## Crbn Protein cereblon, Mus musculus

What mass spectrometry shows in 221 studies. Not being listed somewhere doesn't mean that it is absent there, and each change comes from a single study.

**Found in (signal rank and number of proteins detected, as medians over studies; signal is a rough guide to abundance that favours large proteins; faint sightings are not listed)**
  ear dermis [rank 180 of 2000 (1 study)]
  back skin dermis [rank 230 of 1900 (1 study)]
  mini-oocytes [rank 1400 of 6000 (1 study)]
  tendon [rank 910 of 2300 (1 study)]
  primary neurons [rank 2000 of 9200 (1 study)]
  CGR8 cells [rank 1800 of 6000 (1 study)]
  muscle stem cells [rank 2000 of 6900 (1 study)]
  peripheral nerve [rank 1500 of 2900 (1 study)]
  nucleus pulposus [rank 1900 of 4300 (1 study)]
  ML-1 cells [rank 2400 of 7000 (1 study)]
  pluripotent stem cells [rank 2500 of 7000 (1 study)]
  full-grown oocytes [rank 2000 of 3800 (2 studies, 1700 to 2300)]
  lens fiber cells [rank 1600 of 2300 (1 study)]
  oocytes [rank 2300 of 4700 (2 studies, 1400 to 3300)]
  thalamus [rank 3100 of 8800 (1 study)]
  pericytes [rank 2400 of 5000 (1 study)]
  brain [rank 2600 of 6000 (23 studies, middle half 2200 to 3200)]
  MIN6 cells [rank 3100 of 8300 (1 study)]
  cerebral cortex [rank 2800 of 6600 (9 studies, middle half 2800 to 2900)]
  KPK cells [rank 2100 of 3700 (1 study)]
  round spermatids [rank 2800 of 6100 (2 studies, 2000 to 3500)]
  midbrain [rank 2500 of 5100 (1 study)]
  nucleus accumbens [rank 2700 of 5400 (1 study)]
  NIH-3T3 cells [rank 3000 of 6800 (1 study)]
  olfactory bulb [rank 2700 of 5200 (2 studies, 2000 to 3400)]
  dorsal root ganglion [rank 3300 of 7900 (3 studies, 2800 to 3700)]
  lens [rank 2100 of 3200 (1 study)]
  hippocampus [rank 2700 of 5000 (24 studies, middle half 2500 to 3300)]
  hypothalamus [rank 3200 of 7100 (3 studies, 2600 to 3700)]
  lung fibroblasts [rank 3200 of 7100 (1 study)]
  γδT17 cells [rank 3000 of 6100 (1 study)]
  corpus callosum [rank 2800 of 5100 (2 studies, 2400 to 3200)]
  dentate gyrus [rank 2700 of 4700 (1 study)]
  C2C12 cells [rank 3300 of 7200 (1 study)]
  N9 microglia [rank 3100 of 6300 (1 study)]
  skeletal muscle [rank 2600 of 4600 (3 studies, 1100 to 4600)]
  retina [rank 3300 of 7300 (3 studies, 2800 to 4800)]
  Th2 cells [rank 3400 of 7200 (1 study)]
  cortical astrocytes [rank 3200 of 6500 (1 study)]
  testis [rank 3300 of 7200 (4 studies, 3100 to 5200)]
  sciatic nerve [rank 2700 of 4500 (3 studies, 2300 to 3300)]
  cancer-associated fibroblasts [rank 3000 of 5500 (1 study)]
  cerebellum [rank 3300 of 6600 (3 studies, 3200 to 3500)]
  left ventricle [rank 2900 of 5100 (2 studies, 2700 to 3100)]
  AML12 cells [rank 3100 of 5800 (2 studies, 2200 to 4000)]
  quadriceps muscle [rank 2800 of 4700 (2 studies, 2300 to 3300)]
  striatum [rank 3100 of 5700 (7 studies, 2200 to 3300)]
  spleen [rank 3800 of 8200 (2 studies, 3500 to 4000)]
  colon epithelial cells [rank 3700 of 7700 (1 study)]
  hepatoma cells [rank 3900 of 8600 (1 study)]
  gastrocnemius muscle [rank 2900 of 4700 (2 studies, 2700 to 3200)]
  right ventricle [rank 3100 of 4900 (1 study)]
  soleus muscle [rank 3100 of 4900 (2 studies, 2800 to 3300)]
  thoracic aorta [rank 3900 of 7900 (1 study)]
  NSC-34 cells [rank 3500 of 6300 (1 study)]
  cortex [rank 2900 of 4200 (1 study)]
  embryonic stem cells [rank 3300 of 5500 (10 studies, middle half 2900 to 3600)]
  mast cells [rank 3600 of 6600 (1 study)]
  pancreatic islets [rank 4100 of 8400 (3 studies, 3100 to 4100)]
  B cells [rank 3900 of 7500 (1 study)]
  prefrontal cortex [rank 3400 of 5600 (4 studies, 2000 to 4000)]
  hippocampal neurons [rank 4000 of 8000 (1 study)]
  heart [rank 3300 of 4900 (3 studies, 3200 to 3800)]
  primary myoblasts [rank 3600 of 6000 (1 study)]
  subcutaneous white adipose tissue [rank 4000 of 6900 (2 studies, 3200 to 4700)]
  liver [rank 3800 of 6400 (17 studies, middle half 3000 to 4300)]
  subcutaneous adipose tissue [rank 4500 of 8700 (1 study)]
  LLC cells [rank 3600 of 5500 (1 study)]
  brown adipose tissue [rank 4100 of 7000 (2 studies, 3500 to 4700)]
  visceral adipose tissue [rank 4600 of 8700 (1 study)]
  embryonic fibroblasts [rank 4100 of 6900 (9 studies, middle half 3900 to 4400)]
  MH22a cells [rank 3900 of 6300 (1 study)]
  activated B cells [rank 4400 of 7800 (2 studies, 4300 to 4500)]
  ovary [rank 4400 of 7900 (1 study)]
  CD8+ T cells [rank 4300 of 7400 (6 studies, 3200 to 5000)]
  spermatocytes [rank 4200 of 7000 (1 study)]
  T cells [rank 4400 of 7400 (1 study)]
  spermatogonia [rank 4400 of 7300 (1 study)]
  pancreas [rank 4500 of 7400 (2 studies, 3700 to 5200)]
  posterior presomitic mesoderm [rank 4500 of 7400 (1 study)]
  B16-F10 cells [rank 4500 of 7400 (1 study)]
  fibroblasts [rank 4700 of 7900 (1 study)]
  neural retina [rank 4200 of 6200 (2 studies, 3400 to 4900)]
  lung [rank 5100 of 9100 (3 studies, 4000 to 6100)]
  gonadal white adipocytes [rank 4600 of 7600 (1 study)]
  IMG microglial cells [rank 4700 of 7700 (2 studies, 4500 to 5000)]
  brain endothelial cells [rank 4600 of 7200 (1 study)]
  epididymal white adipose tissue [rank 4400 of 6700 (2 studies, 4200 to 4700)]
  CD4+ T cells [rank 4600 of 7100 (2 studies, 4400 to 4800)]
  anterior presomitic mesoderm [rank 4700 of 7500 (1 study)]
  liver sinusoidal endothelial cells [rank 4500 of 6500 (1 study)]
  somites [rank 4900 of 7500 (1 study)]
  kidney [rank 4900 of 7400 (5 studies, 3500 to 6000)]
  cortical neurons [rank 5000 of 7700 (2 studies, 4200 to 5800)]
  neuroblastoma tumor [rank 5200 of 8200 (2 studies, 3400 to 7000)]
  lymph node T cells [rank 4900 of 7000 (1 study)]
  bone marrow-derived macrophages [rank 5200 of 8000 (2 studies, 4900 to 5600)]
  BV-2 cells [rank 5300 of 8100 (1 study)]
  blood progenitor cells [rank 5600 of 8300 (1 study)]
  glomeruli [rank 6400 of 9700 (1 study)]

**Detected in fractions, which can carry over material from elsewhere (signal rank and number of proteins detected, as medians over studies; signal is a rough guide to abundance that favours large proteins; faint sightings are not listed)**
  tail tendon, soluble fraction [rank 380 of 2600 (1 study)]
  cerebral cortex, cytosol [rank 1900 of 8200 (1 study)]
  hippocampus, cytosol [rank 1900 of 7800 (1 study)]

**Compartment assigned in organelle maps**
  cytosol [E14TG2a cells]
  cytoplasm [liver]

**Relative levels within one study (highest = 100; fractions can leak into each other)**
  brain 100, kidney 47, liver 44
  dorsal spinal cord 100, dorsal root ganglion 70, paw skin 44, sciatic nerve 23
  fractions of neural stem cells: cytosol 100, whole 56, nucleus 11

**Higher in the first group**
  primary B cells from mouse lymph nodes, activated in culture | rapamycin vs no rapamycin, both with anti-IgM + anti-CD40 + IL-4 | 1.8x (n=3)
  brain of C57BL/6J mice | 4 weeks vs 1 week of age | 1.7x (n=9)
  mouse E14Tg2a embryonic stem cells | 2iL to serum/LIF for 7 days vs 2iL | 1.5x (n=3)
  liver of mice | liver-specific Lonp1 knockout vs wild type | 1.5x (n=3)
  cytoplasmic fraction of livers from 3-month-old C57BL/6 mice | hepatocyte-specific Atg7 knockout vs control | 1.6x
  quiescent primary lung fibroblasts from mice, grown to confluence in culture | 450 mOsm/l medium vs 350 mOsm/l control, both at 37 °C | 1.4x (n=2)
  allograft tumors of mouse melanoma cells grown in C57BL/6 mice | Ndufs4 knockout vs non-targeting control | 1.4x (n=4)
  oocyte-like cells (mini-oocytes) induced in culture from mouse embryonic stem cells vs fully grown oocytes collected from ovaries of mice | 4F mini-oocytes (day 21) vs in vivo fully grown oocytes | 1.7x (n=3)
  oocyte-like cells (mini-oocytes) induced in culture from mouse embryonic stem cells vs fully grown oocytes collected from ovaries of mice | 8F mini-oocytes (day 21) vs in vivo fully grown oocytes | 2.3x (n=3)
  oocytes isolated from mouse ovaries | postnatal day 5 vs day 2 | 1.8x (n=6)
  sorted male germ cells from mouse testis | early pachytene vs zygotene spermatocytes | 1.7x (n=3)

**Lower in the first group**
  CD19+ B cells sorted from lymph nodes of adult C57BL/6 mice | LPS and IL-4 (24 h) vs naive | 1.8x (n=3)
  B cells purified from lymph nodes of adult C57BL/6 mice | anti-IgM (40 h) vs naive | 2x (n=3)
  B cells purified from lymph nodes of adult C57BL/6 mice | anti-IgM + anti-CD40 (40 h) vs naive | 1.8x (n=3)
  mouse embryonic stem cell-derived gastruloids | 48 h vs 0 h | 1.9x (n=3)
  mouse embryonic stem cell-derived gastruloids | 96 h vs 0 h | 1.7x (n=3)
  mouse embryonic stem cell-derived gastruloids | 120 h vs 0 h | 1.7x (n=3)
  mouse Hepa1-6 hepatoma cells | 6-AN/Cys@ZIF-8 (24 h) vs untreated | 1.7x (n=4)
  immortalized bone-marrow-derived macrophages from mice | transfected Kdo2-lipid A (1 ng/mL, 24 h) vs untreated | quantified only in Untreated (n=3)
  cytoplasmic fraction of livers from 3-month-old C57BL/6 mice | p62 T352A knock-in vs p62 wild type, both with hepatocyte Atg7 knockout | 1.9x
  sciatic nerve of 4-week-old female mice | spared nerve injury vs sham surgery, 14 days after | 1.7x (n=5)
  sorted male germ cells from mouse testis | zygotene vs leptotene spermatocytes | 2.1x (n=3)

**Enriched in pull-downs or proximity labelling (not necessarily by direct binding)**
  anti-DBT immunoprecipitates from heart lysates of mice | DBT antibody IP vs IgG IP, wild-type mice | quantified only in DBT IP WT (n=3)
  biotinylated proteins captured from hippocampal CA1 pyramidal neurons of mice | PSD95 intrabody-TurboID vs control TurboID, wild-type mice, 1 month | 4.6x (n=4)
  biotinylated proteins captured from hippocampal CA1 pyramidal neurons of mice | PSD95 intrabody-TurboID vs control TurboID, AppNL-G-F mice, 1 month | 5.2x (n=4)
  biotinylated proteins captured from hippocampal CA1 pyramidal neurons of mice | PSD95 intrabody-TurboID vs control TurboID, wild-type mice, 6 months | 4.7x (n=4)
  biotinylated proteins captured from hippocampal CA1 pyramidal neurons of mice | PSD95 intrabody-TurboID vs control TurboID, AppNL-G-F mice, 6 months | 3.9x (n=4); this study has 3 more such comparisons

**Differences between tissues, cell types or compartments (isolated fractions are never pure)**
  Mus musculus | isolated brain endothelial cells vs full brain tissue | 4x lower (n=4)
  Mus musculus | kidney vs brain | 2.2x lower (n=2)
  Mus musculus | liver vs brain | 2.3x lower (n=2)
  mouse neural stem cells | nucleus vs whole cell input | 4.1x lower (n=4)
  mouse neural stem cells | nucleus vs cytosol | 8x lower (n=4)